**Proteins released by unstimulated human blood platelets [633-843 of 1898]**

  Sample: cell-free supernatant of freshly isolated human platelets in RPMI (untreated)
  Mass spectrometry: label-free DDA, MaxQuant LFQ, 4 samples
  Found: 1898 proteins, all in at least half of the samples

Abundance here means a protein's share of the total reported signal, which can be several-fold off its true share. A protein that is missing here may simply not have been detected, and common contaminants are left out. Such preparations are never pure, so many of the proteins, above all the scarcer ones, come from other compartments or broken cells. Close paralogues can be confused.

633. CMTM5 | 62 ppm, known location: membrane
634. LAMA4 | 62 ppm, known location: secreted and extracellular space
635. ACO2 | 62 ppm, known location: mitochondrion
636. UGGT1 | 62 ppm, known location: endoplasmic reticulum
637. CTSC | 62 ppm, known location: lysosome
638. MESD | 62 ppm, known location: endoplasmic reticulum
639. CACYBP | 62 ppm, known location: nucleus and cytoplasm
640. FUT8 | 62 ppm, known location: Golgi
641. RGS10 | 61 ppm, known location: cytoplasm and cytosol
642. TUFM | 61 ppm, known location: mitochondrion
643. ANK1 | 61 ppm, known location: cytoplasm and cytoskeleton
644. RAB5C | 61 ppm, known location: cell membrane and early endosome membrane
645. NAPRT | 61 ppm, known location: cytoplasm and cytosol
646. ST3GAL6 | 61 ppm, known location: Golgi
647. SRI | 61 ppm, known location: cytoplasm and sarcoplasmic reticulum membrane
648. KALRN | 61 ppm, known location: cytoplasm and cytoskeleton
649. USP5 | 60 ppm, known location: cytoplasm and stress granule
650. TSN | 60 ppm, known location: cytoplasm and nucleus
651. NNT | 59 ppm, known location: mitochondrion
652. DUSP3 | 59 ppm, known location: nucleus and cytoplasm
653. ECE1 | 59 ppm, known location: cell membrane
654. NSFL1C | 58 ppm, known location: nucleus and Golgi
655. FCN3 | 58 ppm, seen in 3 of 4, known location: secreted
656. EPS15 | 58 ppm, known location: cytoplasm and cell membrane
657. FLII | 58 ppm, known location: nucleus and cytoplasm
658. EIF2S1 | 58 ppm, known location: cytoplasm and stress granule
659. ACADVL | 58 ppm, known location: mitochondrion
660. AK2 | 57 ppm, known location: mitochondrion
661. LMAN2 | 57 ppm, known location: endoplasmic reticulum and Golgi
662. EGF | 57 ppm, known location: membrane
663. GGCT | 56 ppm
664. HCLS1 | 56 ppm, known location: membrane and cytoplasm
665. PRDX2 | 56 ppm, known location: cytoplasm
666. ELOB | 56 ppm, known location: nucleus
667. TMEM40 | 56 ppm, known location: membrane
668. FLOT2 | 55 ppm, known location: cell membrane and membrane
669. SARS1 | 55 ppm, known location: cytoplasm and nucleus
670. NCKAP1 | 55 ppm, known location: cell membrane and cell projection
671. MOB4 | 55 ppm, known location: cytoplasm and perinuclear region
672. EEF2 | 55 ppm, known location: cytoplasm and nucleus
673. PTPN18 | 55 ppm, known location: nucleus and cytoplasm
674. IGLV1-47/IGLV1-44 | 55 ppm, seen in 2 of 4, known location: secreted and cell membrane
675. CRKL | 55 ppm
676. RAB6B | 55 ppm, known location: Golgi and endoplasmic reticulum
677. TRIM58 | 54 ppm
678. CLEC11A | 54 ppm, known location: cytoplasm and secreted
679. MT-CO2 | 54 ppm, known location: mitochondrion
680. PRDX4 | 54 ppm, known location: cytoplasm and endoplasmic reticulum
681. SLMAP | 54 ppm, seen in 3 of 4, known location: cell membrane and sarcolemma
682. HARS1 | 54 ppm, known location: cytoplasm
683. EML2 | 54 ppm, known location: cytoplasm and cytoskeleton
684. HPRT1 | 54 ppm, known location: cytoplasm
685. MAVS | 54 ppm, known location: mitochondrion and peroxisome
686. ARCN1 | 53 ppm, known location: cytoplasm and Golgi
687. SNX3 | 52 ppm, known location: early endosome and cytoplasmic vesicle
688. H3-3A/H3-5 | 52 ppm, seen in 3 of 4, known location: nucleus and chromosome
689. HADHB | 52 ppm, known location: mitochondrion and endoplasmic reticulum
690. CNST | 52 ppm, known location: cell membrane and Golgi
691. ETF1 | 52 ppm, known location: cytoplasm
692. FAH | 52 ppm
693. HEXA | 52 ppm, known location: lysosome
694. GNB2 | 52 ppm, known location: cytoplasm and perinuclear region
695. BLVRA | 51 ppm, known location: cytoplasm and cytosol
696. TPD52L2 | 51 ppm
697. STAT3 | 51 ppm, known location: cytoplasm and nucleus
698. NCK2 | 51 ppm, known location: cytoplasm and endoplasmic reticulum
699. NUDC | 51 ppm, known location: cytoplasm and cytoskeleton
700. C8G | 51 ppm, known location: secreted and target cell membrane
701. NCKAP1L | 51 ppm, known location: cell membrane and cytoplasm
702. ALDOC | 51 ppm
703. DOK2 | 51 ppm
704. TIMP3 | 50 ppm, known location: secreted and extracellular space
705. SIAE | 50 ppm, known location: lysosome and cytoplasm
706. MAPK1 | 50 ppm, known location: nucleus and cytoplasm
707. PTGES3 | 50 ppm, known location: cytoplasm
708. APEH | 50 ppm, known location: cytoplasm
709. S100A14 | 50 ppm, known location: cytoplasm
710. CCS | 50 ppm, known location: cytoplasm
711. NRDC | 50 ppm, known location: mitochondrion and cell projection
712. CAB39 | 50 ppm, known location: cytoplasm
713. GOT2 | 50 ppm, known location: mitochondrion and cell membrane
714. PRKAR2B | 50 ppm, known location: cytoplasm and cell membrane
715. MAOB | 50 ppm, seen in 3 of 4, known location: mitochondrion
716. RDX | 50 ppm, known location: cell membrane and cytoplasm
717. TFPI | 50 ppm, known location: secreted and microsome membrane
718. PAICS | 50 ppm
719. DAAM1 | 50 ppm, known location: cytoplasm and cytoskeleton
720. IMMT | 50 ppm, known location: mitochondrion
721. PHB2 | 49 ppm, known location: mitochondrion and cytoplasm
722. MOB1A/MOB1B | 49 ppm
723. LGALS1 | 49 ppm, known location: secreted and extracellular space
724. BLVRB | 49 ppm, known location: cytoplasm
725. UQCRC1 | 49 ppm, known location: mitochondrion
726. DOK3 | 49 ppm, known location: cytoplasm and cell membrane
727. ROCK1 | 49 ppm, known location: cytoplasm and cytoskeleton
728. DDOST | 48 ppm, known location: endoplasmic reticulum
729. RAC2 | 48 ppm, known location: cytoplasm and membrane
730. TCEA1 | 48 ppm, known location: nucleus
731. LRRFIP2 | 48 ppm
732. NAP1L1 | 48 ppm, known location: nucleus and melanosome
733. EMD | 48 ppm, known location: nucleus
734. BAG6 | 48 ppm, known location: cytoplasm and cytosol
735. ATL3 | 48 ppm, known location: endoplasmic reticulum
736. PFKL | 48 ppm, known location: cytoplasm
737. HADH | 48 ppm, known location: mitochondrion
738. PPP2CA | 47 ppm, known location: cytoplasm and nucleus
739. SPTAN1 | 47 ppm, known location: cytoplasm and cytoskeleton
740. PSMA2 | 47 ppm, known location: cytoplasm and nucleus
741. PGLS | 47 ppm, known location: cytoplasm
742. PEPD | 47 ppm
743. LTA4H | 47 ppm, known location: cytoplasm
744. VPS35 | 47 ppm, known location: cytoplasm and membrane
745. ASAP2 | 47 ppm, known location: cytoplasm and Golgi
746. PGLYRP2 | 47 ppm, known location: secreted and membrane
747. SERPINB9 | 47 ppm, known location: cytoplasm
748. PTPA | 46 ppm, known location: cytoplasm and nucleus
749. UBE2M | 46 ppm
750. ESYT1 | 46 ppm, known location: endoplasmic reticulum and cell membrane
751. FBLN1 | 46 ppm, known location: secreted and extracellular space
752. RPL24 | 46 ppm, known location: cytoplasm
753. AKR1A1 | 46 ppm, known location: cytoplasm and cytosol
754. ENSA | 46 ppm, known location: cytoplasm
755. IGLC7 | 46 ppm, known location: secreted and cell membrane
756. IGHV4-30-2/IGHV4-4/IGHV4-31 | 45 ppm, seen in 3 of 4, known location: secreted and cell membrane
757. EIF4A2 | 45 ppm
758. RPN2 | 45 ppm, known location: endoplasmic reticulum
759. CBR1 | 45 ppm, known location: cytoplasm
760. SULT1A4/SULT1A3 | 45 ppm, known location: cytoplasm
761. ETFB | 45 ppm, known location: mitochondrion
762. LRRFIP1 | 45 ppm, known location: nucleus and cytoplasm
763. DLST | 45 ppm, known location: mitochondrion and nucleus
764. ERP29 | 45 ppm, known location: endoplasmic reticulum and melanosome
765. THRAP3 | 44 ppm, known location: nucleus and nucleoplasm
766. PHB1 | 44 ppm, known location: mitochondrion and nucleus
767. PSMC5 | 44 ppm, known location: cytoplasm and nucleus
768. IST1 | 44 ppm, known location: cytoplasmic vesicle and cytoplasm
769. ABI1 | 44 ppm, known location: cytoplasm and nucleus
770. MAPK14 | 44 ppm, known location: cytoplasm and nucleus
771. MCM6 | 44 ppm, known location: nucleus and chromosome
772. C4B | 43 ppm, seen in 3 of 4, known location: secreted and synapse
773. RTN3 | 43 ppm, known location: endoplasmic reticulum and Golgi
774. HINT1 | 43 ppm, known location: cytoplasm and nucleus
775. TMED2 | 43 ppm, known location: cytoplasmic vesicle membrane and cytoplasmic vesicle
776. XPNPEP1 | 43 ppm, known location: cytoplasm and cytosol
777. PSMB8 | 43 ppm, known location: cytoplasm and nucleus
778. GGH | 43 ppm, known location: secreted and extracellular space
779. PSMB6 | 43 ppm, known location: cytoplasm and nucleus
780. CHMP4B | 42 ppm, known location: cytoplasm and cytosol
781. PSMB4 | 42 ppm, known location: cytoplasm and nucleus
782. GALNT2 | 42 ppm, known location: Golgi and secreted
783. AP1M1 | 42 ppm, known location: Golgi and cytoplasmic vesicle
784. PSMD2 | 42 ppm
785. STK26 | 42 ppm, known location: cytoplasm and Golgi
786. HSPE1 | 42 ppm, known location: mitochondrion
787. PSMB7 | 41 ppm, known location: cytoplasm and nucleus
788. RTN1 | 41 ppm, known location: endoplasmic reticulum and Golgi
789. SLC9A9 | 41 ppm, known location: late endosome membrane and early endosome membrane
790. DPP7 | 41 ppm, known location: lysosome and cytoplasmic vesicle
791. MMP1 | 41 ppm, known location: secreted and extracellular space
792. CLEC3B | 41 ppm, known location: secreted
793. TGFB1I1 | 41 ppm, known location: cell junction and focal adhesion
794. NBEAL2 | 40 ppm, known location: endoplasmic reticulum
795. ATP5F1C | 40 ppm, known location: mitochondrion
796. CASP3 | 40 ppm, known location: cytoplasm
797. RAB8B | 40 ppm, known location: cell membrane and cytoplasmic vesicle
798. PSMC6 | 40 ppm, known location: cytoplasm and nucleus
799. ABHD14B | 40 ppm, known location: cytoplasm and nucleus
800. CLIP2 | 40 ppm, known location: cytoplasm and cytoskeleton
801. VDAC1 | 40 ppm, known location: mitochondrion and cell membrane
802. APRT | 40 ppm, known location: cytoplasm
803. UNC45A | 40 ppm, known location: cytoplasm and perinuclear region
804. PLEKHO2 | 40 ppm
805. LYPLA1 | 39 ppm, known location: cytoplasm and cell membrane
806. UFC1 | 39 ppm
807. APPL2 | 39 ppm, known location: early endosome membrane and nucleus
808. ATP5F1D | 39 ppm, known location: mitochondrion
809. CRLF3 | 39 ppm, known location: cytoplasm
810. ATP1A1 | 39 ppm, known location: cell membrane and basolateral cell membrane
811. CPN2 | 39 ppm, known location: secreted
812. MCTS1 | 39 ppm, known location: cytoplasm
813. DTD1 | 39 ppm, known location: nucleus and cytoplasm
814. EPB41 | 39 ppm, known location: cytoplasm and cytoskeleton
815. PSMB2 | 38 ppm, known location: cytoplasm and nucleus
816. CXCL3/CXCL2 | 38 ppm, known location: secreted
817. EIF4E | 38 ppm, known location: cytoplasm and p-body
818. GLO1 | 38 ppm
819. GSTM1 | 38 ppm, known location: cytoplasm
820. EFNB1 | 37 ppm, known location: cell membrane and membrane raft
821. SERPINA7 | 37 ppm, seen in 3 of 4, known location: secreted
822. GNAZ | 37 ppm, known location: membrane
823. PRKG1 | 37 ppm, known location: cytoplasm
824. CD151 | 37 ppm, seen in 3 of 4, known location: cell membrane
825. PRKCD | 37 ppm, known location: cytoplasm and perinuclear region
826. CHMP4A | 37 ppm, seen in 3 of 4, known location: cytoplasmic vesicle membrane and late endosome membrane
827. VPS29 | 37 ppm, known location: cytoplasm and membrane
828. CPB2 | 37 ppm, known location: secreted
829. PPM1A | 37 ppm, known location: nucleus and cytoplasm
830. FBLN5 | 37 ppm, known location: secreted and extracellular space
831. OXSR1 | 37 ppm, known location: cytoplasm
832. MACF1 | 37 ppm, seen in 3 of 4, known location: cytoplasm and cytoskeleton
833. C1QA | 37 ppm, seen in 3 of 4, known location: secreted and cell surface
834. EIF2S3/EIF2S3B | 37 ppm, known location: cytoplasm and cytosol
835. ANXA4 | 37 ppm, known location: zymogen granule membrane
836. IRAG1 | 36 ppm, known location: cytoplasm and perinuclear region
837. NUCB2 | 36 ppm, known location: Golgi and membrane
838. PTPN1 | 36 ppm, known location: endoplasmic reticulum
839. RPL5 | 36 ppm, known location: cytoplasm and nucleus
840. M6PR | 36 ppm, known location: lysosome
841. RAB2A | 36 ppm, known location: endoplasmic reticulum and melanosome
842. NUTF2 | 36 ppm, known location: cytoplasm and cytosol
843. ELOC | 36 ppm, known location: nucleus